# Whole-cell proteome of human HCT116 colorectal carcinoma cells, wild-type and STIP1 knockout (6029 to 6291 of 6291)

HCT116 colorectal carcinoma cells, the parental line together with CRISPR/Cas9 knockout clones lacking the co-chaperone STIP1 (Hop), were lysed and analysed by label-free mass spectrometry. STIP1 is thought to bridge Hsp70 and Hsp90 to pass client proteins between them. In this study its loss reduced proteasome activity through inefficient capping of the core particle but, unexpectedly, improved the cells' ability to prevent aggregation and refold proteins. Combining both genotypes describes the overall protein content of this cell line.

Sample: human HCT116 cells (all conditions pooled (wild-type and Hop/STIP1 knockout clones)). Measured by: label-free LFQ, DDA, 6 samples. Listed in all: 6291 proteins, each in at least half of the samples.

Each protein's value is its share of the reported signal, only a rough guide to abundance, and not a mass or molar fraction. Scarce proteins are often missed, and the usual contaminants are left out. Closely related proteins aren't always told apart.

• SORBS1 [Q9BX66]	1.1 ppm
• PPFIBP2 [Q8ND30]	1.1 ppm
• RLIM [Q9NVW2]	1.1 ppm, detected in 4 of 6
• ATF6B [Q99941]	1.1 ppm, detected in 5 of 6
• RXRA [P19793]	1.1 ppm, detected in 5 of 6
• ZNF219 [Q9P2Y4]	1.1 ppm, detected in 4 of 6
• ZC3H6 [P61129]	1 ppm
• RIPOR1 [Q6ZS17]	1 ppm, detected in 3 of 6
• ODF2 [Q5BJF6]	1 ppm, detected in 5 of 6
• NEO1 [Q92859]	1 ppm
• LRRC8C [Q8TDW0]	1 ppm
• C19orf47 [Q8N9M1]	1 ppm, detected in 4 of 6
• ZNF692 [Q9BU19]	1 ppm
• C1GALT1 [Q9NS00]	1 ppm, detected in 3 of 6
• RAD51 [Q06609]	1 ppm, detected in 3 of 6
• ZSWIM8 [A7E2V4]	1 ppm
• ZBTB9 [Q96C00]	1 ppm
• SENP6 [Q9GZR1]	1 ppm
• RNF167 [Q9H6Y7]	1 ppm, detected in 5 of 6
• CHD6 [Q8TD26]	1 ppm
• BIRC2 [Q13490]	1 ppm
• SFXN5 [Q8TD22]	1 ppm, detected in 4 of 6
• TADA1 [Q96BN2]	1 ppm
• ALDH1L1 [O75891]	1 ppm
• ZIC2 [O95409]	1 ppm
• HOXB8 [P17481]	1 ppm, detected in 3 of 6
• IRS2 [Q9Y4H2]	1 ppm, detected in 4 of 6
• RIOK3 [O14730]	1 ppm, detected in 4 of 6
• MKNK2 [Q9HBH9]	1 ppm, detected in 4 of 6
• FOXM1 [Q08050]	1 ppm, detected in 3 of 6
• RAB11FIP2 [Q7L804]	0.99 ppm, detected in 4 of 6
• B4GALT1 [P15291]	0.99 ppm, detected in 3 of 6
• PLSCR3 [Q9NRY6]	0.99 ppm, detected in 5 of 6
• PANK2 [Q9BZ23]	0.99 ppm, detected in 4 of 6
• PUS7L [Q9H0K6]	0.99 ppm, detected in 5 of 6
• NMNAT3 [Q96T66]	0.98 ppm, detected in 5 of 6
• MFHAS1 [Q9Y4C4]	0.98 ppm, detected in 4 of 6
• RALGAPA1 [Q6GYQ0]	0.98 ppm, detected in 5 of 6
• WDR7 [Q9Y4E6]	0.98 ppm
• RNF123 [Q5XPI4]	0.98 ppm, detected in 4 of 6
• AP5Z1 [O43299]	0.98 ppm
• RETREG2 [Q8NC44]	0.97 ppm, detected in 5 of 6
• DBNDD1 [Q9H9R9]	0.97 ppm, detected in 4 of 6
• USP40 [Q9NVE5]	0.97 ppm
• CDK19 [Q9BWU1]	0.96 ppm, detected in 4 of 6
• GZF1 [Q9H116]	0.96 ppm
• TNFRSF1A [P19438]	0.96 ppm
• PPP1R11 [O60927]	0.96 ppm, detected in 4 of 6
• BICRA [Q9NZM4]	0.95 ppm
• NBR1 [Q14596]	0.95 ppm, detected in 5 of 6
• MYC [P01106]	0.95 ppm
• GXYLT1 [Q4G148]	0.94 ppm, detected in 4 of 6
• IFT81 [Q8WYA0]	0.93 ppm, detected in 4 of 6
• EXTL3 [O43909]	0.93 ppm, detected in 4 of 6
• DMXL1 [Q9Y485]	0.92 ppm
• RAB29 [O14966]	0.92 ppm
• GAS2L3 [Q86XJ1]	0.92 ppm
• AMMECR1L [Q6DCA0]	0.92 ppm, detected in 3 of 6
• LDHD [Q86WU2]	0.92 ppm
• GSKIP [Q9P0R6]	0.91 ppm, detected in 3 of 6
• PPTC7 [Q8NI37]	0.9 ppm, detected in 3 of 6
• TRIO [O75962]	0.9 ppm
• ZNF672 [Q499Z4]	0.9 ppm
• NFKBIB [Q15653]	0.9 ppm, detected in 4 of 6
• IMUP [Q9GZP8]	0.89 ppm, detected in 3 of 6
• CWF19L2 [Q2TBE0]	0.89 ppm
• ZNF76 [P36508]	0.89 ppm
• PIK3CA [P42336]	0.89 ppm
• CDKN1C [P49918]	0.88 ppm
• ARHGEF35 [A5YM69]	0.88 ppm
• CCDC127 [Q96BQ5]	0.88 ppm
• MEF2A [Q02078]	0.88 ppm, detected in 3 of 6
• PIKFYVE [Q9Y2I7]	0.88 ppm
• RTEL1 [Q9NZ71]	0.88 ppm
• NFX1 [Q12986]	0.87 ppm
• GON4L [Q3T8J9]	0.87 ppm
• UAP1L1 [Q3KQV9]	0.87 ppm
• ZFP1 [Q6P2D0]	0.87 ppm, detected in 5 of 6
• FADS3 [Q9Y5Q0]	0.86 ppm, detected in 4 of 6
• CHSY1 [Q86X52]	0.86 ppm
• FUT1 [P19526]	0.85 ppm
• BCAP29 [Q9UHQ4]	0.85 ppm
• ALKBH3 [Q96Q83]	0.85 ppm
• MAP4K3 [Q8IVH8]	0.85 ppm
• PRRX2 [Q99811]	0.85 ppm, detected in 4 of 6
• KBTBD2 [Q8IY47]	0.84 ppm
• SFR1 [Q86XK3]	0.84 ppm, detected in 5 of 6
• LMCD1 [Q9NZU5]	0.84 ppm, detected in 5 of 6
• ZNF652/ZBTB47 [Q9Y2D9]	0.83 ppm
• ZNF746 [Q6NUN9]	0.83 ppm
• DOP1B [Q9Y3R5]	0.82 ppm, detected in 5 of 6
• USP25 [Q9UHP3]	0.82 ppm, detected in 3 of 6
• NEK4 [P51957]	0.82 ppm, detected in 4 of 6
• AGO1 [Q9UL18]	0.81 ppm
• TSPAN5 [P62079]	0.81 ppm, detected in 4 of 6
• ZNF503 [Q96F45]	0.81 ppm, detected in 4 of 6
• FUT8 [Q9BYC5]	0.81 ppm, detected in 3 of 6
• SEC14L1 [Q92503]	0.8 ppm, detected in 4 of 6
• WDFY3 [Q8IZQ1]	0.8 ppm, detected in 4 of 6
• KCTD15 [Q96SI1]	0.8 ppm
• PDE4A [P27815]	0.8 ppm, detected in 3 of 6
• PHF1 [O43189]	0.8 ppm
• PTPRE [P23469]	0.8 ppm, detected in 3 of 6
• LRRC8D [Q7L1W4]	0.79 ppm, detected in 3 of 6
• ALKBH6 [Q3KRA9]	0.78 ppm, detected in 3 of 6
• STK35/PDIK1L [Q8TDR2]	0.78 ppm
• MUS81 [Q96NY9]	0.77 ppm
• BICD1 [Q96G01]	0.77 ppm, detected in 3 of 6
• ZNF800 [Q2TB10]	0.77 ppm
• CCDC90B [Q9GZT6]	0.77 ppm, detected in 4 of 6
• PPFIA3 [O75145]	0.77 ppm, detected in 5 of 6
• TSR3 [Q9UJK0]	0.76 ppm, detected in 4 of 6
• FBXL8 [Q96CD0]	0.76 ppm
• CHKA [P35790]	0.76 ppm, detected in 3 of 6
• NACC2 [Q96BF6]	0.76 ppm, detected in 3 of 6
• SERGEF [Q9UGK8]	0.76 ppm, detected in 4 of 6
• SLC12A9 [Q9BXP2]	0.75 ppm
• PAGR1 [Q9BTK6]	0.75 ppm
• NAA40 [Q86UY6]	0.75 ppm
• ARHGEF10L [Q9HCE6]	0.75 ppm, detected in 3 of 6
• ZNF484 [Q5JVG2]	0.74 ppm
• ZNF142 [P52746]	0.74 ppm, detected in 5 of 6
• ZNF587/ZNF417 [Q96SQ5]	0.74 ppm
• ZNF696 [Q9H7X3]	0.74 ppm
• UBOX5 [O94941]	0.73 ppm, detected in 3 of 6
• ZNF526 [Q8TF50]	0.73 ppm
• TNIP2 [Q8NFZ5]	0.73 ppm
• ITM2B [Q9Y287]	0.73 ppm, detected in 5 of 6
• ADGRE2 [Q9UHX3]	0.72 ppm, detected in 3 of 6
• ZBTB48 [P10074]	0.72 ppm, detected in 4 of 6
• Mgu [P10746]	0.72 ppm
• DMXL2 [Q8TDJ6]	0.72 ppm, detected in 4 of 6
• FAM76B [Q5HYJ3]	0.72 ppm
• TRAPPC1 [Q9Y5R8]	0.71 ppm, detected in 3 of 6
• CAMK1D [Q8IU85]	0.71 ppm, detected in 3 of 6
• TMEM50A [O95807]	0.71 ppm, detected in 4 of 6
• CASZ1 [Q86V15]	0.71 ppm
• KAT6A [Q92794]	0.71 ppm
• STK11 [Q15831]	0.7 ppm, detected in 4 of 6
• TJAP1 [Q5JTD0]	0.7 ppm, detected in 5 of 6
• PCGF5 [Q86SE9]	0.7 ppm
• SMYD4 [Q8IYR2]	0.69 ppm
• PDE3B [Q13370]	0.69 ppm
• DGKE [P52429]	0.68 ppm, detected in 4 of 6
• PTPN13 [Q12923]	0.68 ppm, detected in 5 of 6
• RHOBTB3 [O94955]	0.68 ppm, detected in 5 of 6
• CXorf38 [Q8TB03]	0.67 ppm, detected in 4 of 6
• TAF7 [Q15545]	0.67 ppm, detected in 4 of 6
• FKBPL [Q9UIM3]	0.67 ppm, detected in 3 of 6
• RMC1 [Q96DM3]	0.66 ppm, detected in 4 of 6
• EPC2 [Q52LR7]	0.65 ppm, detected in 3 of 6
• UPRT [Q96BW1]	0.65 ppm, detected in 5 of 6
• ZNF552 [Q9H707]	0.64 ppm
• ZNF410 [Q86VK4]	0.64 ppm
• MTF1 [Q14872]	0.63 ppm, detected in 4 of 6
• C15orf39 [Q6ZRI6]	0.63 ppm, detected in 3 of 6
• FBRS [Q9HAH7]	0.63 ppm, detected in 3 of 6
• ABHD17B [Q5VST6]	0.61 ppm, detected in 3 of 6
• MIOS [Q9NXC5]	0.6 ppm, detected in 5 of 6
• N4BP2 [Q86UW6]	0.6 ppm, detected in 3 of 6
• ZDHHC6 [Q9H6R6]	0.6 ppm, detected in 3 of 6
• KATNBL1 [Q9H079]	0.59 ppm, detected in 4 of 6
• GGT5 [P36269]	0.58 ppm, detected in 5 of 6
• PLEKHA3 [Q9HB20]	0.58 ppm, detected in 3 of 6
• ARHGAP39 [Q9C0H5]	0.57 ppm, detected in 4 of 6
• NUDT8 [Q8WV74]	0.57 ppm, detected in 3 of 6
• LCORL [Q8N3X6]	0.57 ppm, detected in 3 of 6
• RAPGEF2 [Q9Y4G8]	0.57 ppm, detected in 3 of 6
• FANCE [Q9HB96]	0.56 ppm, detected in 5 of 6
• FCHSD1 [Q86WN1]	0.56 ppm, detected in 4 of 6
• SS18L2 [Q9UHA2]	0.56 ppm
• ARHGAP45 [Q92619]	0.56 ppm, detected in 4 of 6
• TPGS1 [Q6ZTW0]	0.55 ppm, detected in 5 of 6
• FBH1 [Q8NFZ0]	0.55 ppm, detected in 5 of 6
• PARP9 [Q8IXQ6]	0.55 ppm, detected in 4 of 6
• EPN3 [Q9H201]	0.55 ppm, detected in 3 of 6
• GORAB [Q5T7V8]	0.54 ppm
• NTSR1 [P30989]	0.54 ppm, detected in 3 of 6
• CEP44 [Q9C0F1]	0.53 ppm, detected in 3 of 6
• ZNF740 [Q8NDX6]	0.53 ppm
• SENP8 [Q96LD8]	0.52 ppm, detected in 3 of 6
• MTRF1 [O75570]	0.52 ppm, detected in 3 of 6
• ZIC5 [Q96T25]	0.51 ppm, detected in 5 of 6
• AP3M2 [P53677]	0.51 ppm, detected in 5 of 6
• SENP1 [Q9P0U3]	0.51 ppm, detected in 3 of 6
• NME6 [O75414]	0.5 ppm, detected in 3 of 6
• DCAKD [Q8WVC6]	0.5 ppm, detected in 4 of 6
• HECTD4 [Q9Y4D8]	0.49 ppm, detected in 3 of 6
• SARG [Q9BW04]	0.49 ppm, detected in 3 of 6
• ETV3 [P41162]	0.49 ppm, detected in 3 of 6
• OASL [Q15646]	0.48 ppm, detected in 3 of 6
• ZC3H10 [Q96K80]	0.48 ppm, detected in 3 of 6
• ZNF711 [Q9Y462]	0.48 ppm, detected in 5 of 6
• MTMR9 [Q96QG7]	0.48 ppm
• M1AP [Q8TC57]	0.47 ppm, detected in 5 of 6
• CENPQ [Q7L2Z9]	0.46 ppm, detected in 3 of 6
• TDG [Q13569]	0.46 ppm, detected in 3 of 6
• JAG1 [P78504]	0.46 ppm
• SP110 [Q9HB58]	0.45 ppm, detected in 5 of 6
• ZNF512B [Q96KM6]	0.45 ppm, detected in 5 of 6
• ADAT1 [Q9BUB4]	0.45 ppm, detected in 3 of 6
• ZBTB24 [O43167]	0.44 ppm, detected in 4 of 6
• USP42 [Q9H9J4]	0.44 ppm, detected in 3 of 6
• ZNF436 [Q9C0F3]	0.44 ppm
• ZNF320 [A2RRD8]	0.44 ppm
• RALGPS2 [Q86X27]	0.43 ppm, detected in 3 of 6
• DEPDC1B [Q8WUY9]	0.42 ppm
• ZXDC [Q2QGD7]	0.41 ppm
• HMGCR [P04035]	0.41 ppm, detected in 4 of 6
• YJU2B [P13994]	0.41 ppm, detected in 4 of 6
• MASTL [Q96GX5]	0.4 ppm, detected in 3 of 6
• KLF10 [Q13118]	0.4 ppm, detected in 5 of 6
• KDM4B [O94953]	0.4 ppm, detected in 3 of 6
• GPBP1L1 [Q9HC44]	0.4 ppm
• B4GALT3 [O60512]	0.39 ppm, detected in 3 of 6
• MT-CO3 [P00414]	0.39 ppm
• LYSMD3 [Q7Z3D4]	0.39 ppm, detected in 3 of 6
• ZNF84 [P51523]	0.38 ppm
• RNF5 [Q99942]	0.38 ppm, detected in 3 of 6
• GBA2 [Q9HCG7]	0.38 ppm, detected in 3 of 6
• ZMYND11 [Q15326]	0.37 ppm, detected in 5 of 6
• KLF13 [Q9Y2Y9]	0.37 ppm, detected in 3 of 6
• SELENON [Q9NZV5]	0.36 ppm, detected in 5 of 6
• JARID2 [Q92833]	0.36 ppm
• ARHGEF3 [Q9NR81]	0.36 ppm, detected in 3 of 6
• DPYSL4 [O14531]	0.35 ppm, detected in 3 of 6
• ARHGEF17 [Q96PE2]	0.34 ppm, detected in 3 of 6
• ZNF805 [Q5CZA5]	0.34 ppm, detected in 3 of 6
• ZNF263 [O14978]	0.32 ppm, detected in 4 of 6
• INO80B [Q9C086]	0.32 ppm, detected in 3 of 6
• MB [P02144]	0.32 ppm
• SEMA6B [Q9H3T3]	0.32 ppm, detected in 3 of 6
• TET2 [Q6N021]	0.32 ppm
• IPPK [Q9H8X2]	0.31 ppm, detected in 3 of 6
• KLHL26 [Q53HC5]	0.31 ppm, detected in 3 of 6
• DNA2 [P51530]	0.31 ppm, detected in 3 of 6
• ERN1 [O75460]	0.31 ppm, detected in 4 of 6
• CHD9 [Q3L8U1]	0.3 ppm, detected in 3 of 6
• SLC26A6 [Q9BXS9]	0.3 ppm, detected in 3 of 6
• PARP16 [Q8N5Y8]	0.29 ppm, detected in 3 of 6
• ZNF525/ZNF888/ZNF468 [Q8N782]	0.29 ppm, detected in 4 of 6
• KBTBD11 [O94819]	0.27 ppm, detected in 4 of 6
• AKIRIN2 [Q53H80]	0.26 ppm, detected in 5 of 6
• MTM1 [Q13496]	0.24 ppm, detected in 3 of 6
• CERK [Q8TCT0]	0.24 ppm, detected in 4 of 6
• PLAGL2 [Q9UPG8]	0.24 ppm, detected in 5 of 6
• ZNF124 [Q15973]	0.23 ppm
• ZNF655 [Q8N720]	0.23 ppm
• ZNF845 [Q96IR2]	0.21 ppm, detected in 5 of 6
• ZNF714/ZNF492/ZNF98/… [Q96N38]	0.21 ppm, detected in 5 of 6
• UQCC6 [Q69YU5]	0.2 ppm
• SAFB2 [Q14151]	0.19 ppm
• ZFP62 [Q8NB50]	0.18 ppm, detected in 3 of 6
• C14orf93 [Q9H972]	0.17 ppm
• ZNF721 [Q8TF20]	0.15 ppm, detected in 3 of 6
• SRCIN1 [Q9C0H9]	0.15 ppm
• SLX4IP [Q5VYV7]	0.14 ppm, detected in 3 of 6
• ZSCAN21 [Q9Y5A6]	0.13 ppm, detected in 3 of 6
• ZNF467 [Q7Z7K2]	0.12 ppm
• ZKSCAN4 [Q969J2]	0.12 ppm, detected in 4 of 6
• KCTD10 [Q9H3F6]	0.12 ppm, detected in 3 of 6
• ZNF224 [Q9NZL3]	0.11 ppm
• RADX [Q6NSI4]	0.11 ppm, detected in 3 of 6